== Proteins co-purifying with a GFP-tagged PP1-NIPP1 fusion versus GFP alone in human HEK293T cells ==

HEK293T cells were transiently transfected with a GFP-tagged fusion of protein phosphatase 1 (PP1) and NIPP1, or with GFP alone, and GFP-containing complexes were captured on anti-GFP beads. NIPP1 is a nuclear regulatory subunit that targets PP1 to speckles and splicing factors. The study identifies PP1 as the phosphatase that opposes kinase-driven dissolution of nuclear speckles.

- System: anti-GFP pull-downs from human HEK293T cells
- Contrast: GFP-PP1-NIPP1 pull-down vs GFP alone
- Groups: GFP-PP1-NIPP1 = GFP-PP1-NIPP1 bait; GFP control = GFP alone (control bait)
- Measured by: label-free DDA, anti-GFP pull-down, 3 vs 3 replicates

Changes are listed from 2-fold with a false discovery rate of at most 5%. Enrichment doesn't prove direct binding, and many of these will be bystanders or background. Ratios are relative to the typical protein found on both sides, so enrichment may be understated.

Of 396 proteins tested, 136 were enriched.

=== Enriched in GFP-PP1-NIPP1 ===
- SRRM2 Serine/arginine repetitive matrix protein 2  1700x, 3/3 agree, q=0.0002
- PPP1R2/PPP1R2B Protein phosphatase inhibitor 2  550x, 3/3 agree, q=0.0007
- BCLAF1 Bcl-2-associated transcription factor 1  250x, 3/3 agree, q=0.0004
- PRPF8 Pre-mRNA-processing-splicing factor 8  96x, 3/3 agree, q=0.0004
- EFTUD2 116 kDa U5 small nuclear ribonucleoprotein component  66x, 3/3 agree, q=0.0004
- PGAM5 Serine/threonine-protein phosphatase PGAM5, mitochondrial  45x, 3/3 agree, q=0.0007
- SRSF1 Serine/arginine-rich splicing factor 1  41x, 3/3 agree, q=0.003
- HTATSF1 17S U2 SnRNP complex component HTATSF1  38x, 3/3 agree, q=0.007
- SF3B2 Splicing factor 3B subunit 2  33x, 3/3 agree, q=0.0007
- SNRNP200 U5 small nuclear ribonucleoprotein 200 kDa helicase  33x, 3/3 agree, q=0.002
- PRPF6 Pre-mRNA-processing factor 6  32x, 3/3 agree, q=0.001
- SF3B1 Splicing factor 3B subunit 1  32x, 3/3 agree, q=0.001
- KPNA2 Importin subunit alpha-1  30x, 3/3 agree, q=0.004
- SRSF7 Serine/arginine-rich splicing factor 7  22x, 3/3 agree, q=0.002
- CSNK2B Casein kinase II subunit beta  20x, 3/3 agree, q=0.001
- SF3B3 Splicing factor 3B subunit 3  20x, 3/3 agree, q=0.001
- DHX9 ATP-dependent RNA helicase A  19x, 3/3 agree, q=0.008
- TCOF1 Treacle protein  18x, 3/3 agree, q=0.003
- ANP32A Acidic leucine-rich nuclear phosphoprotein 32 family member A  16x, 3/3 agree, q=0.006
- HNRNPC Heterogeneous nuclear ribonucleoproteins C1/C2  15x, 3/3 agree, q=0.01
- DHX15 ATP-dependent RNA helicase DHX15  12x, 3/3 agree, q=0.008
- ALYREF THO complex subunit 4  10x, 3/3 agree, q=0.01
- RPL14 Large ribosomal subunit protein eL14  9.3x, 3/3 agree, q=0.003
- RPL21 Large ribosomal subunit protein eL21  8.4x, 3/3 agree, q=0.003
- HNRNPA3 Heterogeneous nuclear ribonucleoprotein A3  8x, 3/3 agree, q=0.002
- SF3A1 Splicing factor 3A subunit 1  7.3x, 3/3 agree, q=0.006
- RPS9 Small ribosomal subunit protein uS4  6.4x, 3/3 agree, q=0.001
- RPS6 Small ribosomal subunit protein eS6  6.2x, 3/3 agree, q=0.002
- HSPA8 Heat shock cognate 71 kDa protein  6.1x, 3/3 agree, q=0.01
- ERH Enhancer of rudimentary homolog  6x, 3/3 agree, q=0.04
- DDB1 DNA damage-binding protein 1  5.9x, 3/3 agree, q=0.006
- HNRNPL Heterogeneous nuclear ribonucleoprotein L  5.7x, 3/3 agree, q=0.03
- SRSF9 Serine/arginine-rich splicing factor 9  5.6x, 3/3 agree, q=0.008
- SYNCRIP Heterogeneous nuclear ribonucleoprotein Q  5.4x, 3/3 agree, q=0.04
- HSPA5 Endoplasmic reticulum chaperone BiP  5.3x, 3/3 agree, q=0.01
- PABPC1 Polyadenylate-binding protein 1  5.2x, 3/3 agree, q=0.006
- SNRPD2 Small nuclear ribonucleoprotein Sm D2  5.1x, 3/3 agree, q=0.002
- RPS4X Small ribosomal subunit protein eS4, X isoform  5x, 3/3 agree, q=0.002
- RPS15 Small ribosomal subunit protein uS19  4.9x, 3/3 agree, q=0.006
- RPS3A Small ribosomal subunit protein eS1  4.9x, 3/3 agree, q=0.01
- SNRPD3 Small nuclear ribonucleoprotein Sm D3  4.8x, 3/3 agree, q=0.01
- RPL32 Large ribosomal subunit protein eL32  4.7x, 3/3 agree, q=0.003
- RPL3 Large ribosomal subunit protein uL3  4.6x, 3/3 agree, q=0.001
- RBMX/RBMXL1 RNA-binding motif protein, X chromosome  4.5x, 3/3 agree, q=0.008
- SNRPB2 U2 small nuclear ribonucleoprotein B''  4.5x, 3/3 agree, q=0.002
- HNRNPM Heterogeneous nuclear ribonucleoprotein M  4.4x, 3/3 agree, q=0.01
- RPL27A Large ribosomal subunit protein uL15  4.4x, 3/3 agree, q=0.002
- RPL10/RPL10L Large ribosomal subunit protein uL16  4.3x, 3/3 agree, q=0.002
- RPL36 Large ribosomal subunit protein eL36  4x, 3/3 agree, q=0.008
- RPLP0/RPLP0P6 Large ribosomal subunit protein uL10  3.9x, 3/3 agree, q=0.002
- RPS24 Small ribosomal subunit protein eS24  3.8x, 3/3 agree, q=0.006
- RPL5 Large ribosomal subunit protein uL18  3.8x, 3/3 agree, q=0.002
- AP3D1 AP-3 complex subunit delta-1  3.8x, 3/3 agree, q=0.02
- RPL15 Large ribosomal subunit protein eL15  3.6x, 3/3 agree, q=0.01
- RPS16 Small ribosomal subunit protein uS9  3.6x, 3/3 agree, q=0.002
- RPS13 Small ribosomal subunit protein uS15  3.6x, 3/3 agree, q=0.002
- RPL13A Large ribosomal subunit protein uL13  3.6x, 3/3 agree, q=0.007
- RPL18 Large ribosomal subunit protein eL18  3.5x, 3/3 agree, q=0.05
- RPL28 Large ribosomal subunit protein eL28  3.4x, 3/3 agree, q=0.004
- RPS3 Small ribosomal subunit protein uS3  3.4x, 3/3 agree, q=0.01
- RPL10A Large ribosomal subunit protein uL1  3.2x, 3/3 agree, q=0.01
- RPL4 Large ribosomal subunit protein uL4  3.2x, 3/3 agree, q=0.003
- RPL27 Large ribosomal subunit protein eL27  3.2x, 3/3 agree, q=0.003
- SAP30BP SAP30-binding protein  3.2x, 3/3 agree, q=0.04
- RPS18 Small ribosomal subunit protein uS13  3.1x, 3/3 agree, q=0.005
- RPS5 Small ribosomal subunit protein uS7  3x, 3/3 agree, q=0.01
- SFPQ Splicing factor, proline- and glutamine-rich  3x, 3/3 agree, q=0.03
- NONO Non-POU domain-containing octamer-binding protein  2.9x, 3/3 agree, q=0.05
- RPL7 Large ribosomal subunit protein uL30  2.9x, 3/3 agree, q=0.008
- RPS23 Small ribosomal subunit protein uS12  2.8x, 3/3 agree, q=0.03
- RPL13 Large ribosomal subunit protein eL13  2.6x, 3/3 agree, q=0.006
- RPS2 Small ribosomal subunit protein uS5  2.6x, 3/3 agree, q=0.01
- RPS11 Small ribosomal subunit protein uS17  2.5x, 3/3 agree, q=0.01
- IGF2BP1 Insulin-like growth factor 2 mRNA-binding protein 1  2.5x, 3/3 agree, q=0.04
- RPL7A Large ribosomal subunit protein eL8  2.4x, 3/3 agree, q=0.04
- NKAP NF-kappa-B-activating protein  2.4x, 3/3 agree, q=0.02
- RPL11 Large ribosomal subunit protein uL5  2.3x, 3/3 agree, q=0.01
- RPS17 Small ribosomal subunit protein eS17  2.3x, 3/3 agree, q=0.02
- RPL6 Large ribosomal subunit protein eL6  2.3x, 3/3 agree, q=0.01
- SRSF8 Serine/arginine-rich splicing factor 8  2.2x, 3/3 agree, q=0.02
- RPL24 Large ribosomal subunit protein eL24  2.2x, 3/3 agree, q=0.01
- RPS15A Small ribosomal subunit protein uS8  2.1x, 3/3 agree, q=0.02
- RPL26/RPL26L1 Large ribosomal subunit protein uL24  2x, 3/3 agree, q=0.02

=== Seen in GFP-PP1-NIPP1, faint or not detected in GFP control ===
- SRPK1 SRSF protein kinase 1  3/3 replicates
- LEO1 RNA polymerase-associated protein LEO1  3/3 replicates
- MEAF6 Chromatin modification-related protein MEAF6  3/3 replicates
- SIRT1 NAD-dependent protein deacetylase sirtuin-1  3/3 replicates
- PPP1CB Serine/threonine-protein phosphatase PP1-beta catalytic subunit  3/3 replicates
- ANP32B Acidic leucine-rich nuclear phosphoprotein 32 family member B  3/3 replicates
- PPP1CC Serine/threonine-protein phosphatase PP1-gamma catalytic subunit  3/3 replicates
- PPP1R7 Protein phosphatase 1 regulatory subunit 7  3/3 replicates
- CLK2 Dual specificity protein kinase CLK2  3/3 replicates
- GPATCH8 G patch domain-containing protein 8  3/3 replicates
- IWS1 Protein IWS1 homolog  3/3 replicates
- DDX23 Probable ATP-dependent RNA helicase DDX23  3/3 replicates
- GYG1 Glycogenin-1  3/3 replicates
- GYS1 Glycogen [starch] synthase, muscle  3/3 replicates
- CFAP20 Cilia- and flagella-associated protein 20  3/3 replicates
- SAP18 Histone deacetylase complex subunit SAP18  3/3 replicates
- CTR9 RNA polymerase-associated protein CTR9 homolog  3/3 replicates
- SF3B4 Splicing factor 3B subunit 4  3/3 replicates
- SNIP1 Smad nuclear-interacting protein 1  3/3 replicates
- KPNA6 Importin subunit alpha-7  3/3 replicates
- NKTR NK-tumor recognition protein  3/3 replicates
- KAT7 Histone acetyltransferase KAT7  3/3 replicates
- RPL17 Large ribosomal subunit protein uL22  3/3 replicates
- MAGOHB Protein mago nashi homolog 2  3/3 replicates
- CDC73 Parafibromin  3/3 replicates
- PPIG Peptidyl-prolyl cis-trans isomerase G  3/3 replicates
- SNRNP40 U5 small nuclear ribonucleoprotein 40 kDa protein  3/3 replicates
- SLC4A1AP Kanadaptin  3/3 replicates
- YTHDC1 YTH domain-containing protein 1  3/3 replicates
- SRPK2 SRSF protein kinase 2  3/3 replicates
- ZC3H18 Zinc finger CCCH domain-containing protein 18  3/3 replicates
- TJP1 Tight junction protein 1  3/3 replicates
- CSNK2A2 Casein kinase II subunit alpha'  3/3 replicates
- TRA2B Transformer-2 protein homolog beta  3/3 replicates
- RBM25 RNA-binding protein 25  3/3 replicates
- RPS26/RPS26P11 Small ribosomal subunit protein eS26  3/3 replicates
- UBR4 E3 ubiquitin-protein ligase UBR4  3/3 replicates
- TRA2A Transformer-2 protein homolog alpha  3/3 replicates
- VANGL1 Vang-like protein 1  3/3 replicates
- PAF1 RNA polymerase II-associated factor 1 homolog  3/3 replicates
- PPP1R11 E3 ubiquitin-protein ligase PPP1R11  3/3 replicates
- BUD23 18S rRNA (guanine-N(7))-methyltransferase  3/3 replicates
- TRMT112 Multifunctional methyltransferase subunit TRM112-like protein  3/3 replicates
- JADE3 Protein Jade-3  3/3 replicates
- CLASRP CLK4-associating serine/arginine rich protein  3/3 replicates
- TP53 Cellular tumor antigen p53  3/3 replicates
- DCAF1 DDB1- and CUL4-associated factor 1  3/3 replicates
- TP53BP1 TP53-binding protein 1  3/3 replicates
- ZC3H14 Zinc finger CCCH domain-containing protein 14  3/3 replicates
- PABPN1 Polyadenylate-binding protein 2  3/3 replicates
- PRP4K Serine/threonine-protein kinase PRP4 homolog  3/3 replicates
- PHF5A PHD finger-like domain-containing protein 5A  3/3 replicates
- WTAP Pre-mRNA-splicing regulator WTAP  3/3 replicates

Partners of PP1 are prominent: the catalytic isoforms PP1-beta and PP1-gamma and the regulators PPP1R2 and PPP1R7. Splicing machinery known to associate with NIPP1 is also strongly enriched, including SF3B1, SF3B2, SF3B3, U5 snRNP components, SRRM2 and SR proteins. Also enriched are the SR protein kinases SRPK1 and CLK2, the PAF1 complex members PAF1 and LEO1, and the elongation factor IWS1. No nuclease treatment is described, so some RNA-binding and ribosomal proteins may have been bridged by RNA. The three replicates per condition are described as technical replicates.